**Danio rerio fb01d07, signal sequence receptor, gamma [ENSDARP00000107168]**

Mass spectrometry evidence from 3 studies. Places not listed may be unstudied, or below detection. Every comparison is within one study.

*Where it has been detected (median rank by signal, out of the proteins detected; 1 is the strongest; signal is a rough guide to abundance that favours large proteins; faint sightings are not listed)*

embryo — no. 1700 of 7700 (1 study)
larva — no. 3100 of 6000 (1 study)
ventricle — no. 3400 of 5000 (1 study)
atrium — no. 3500 of 5300 (1 study)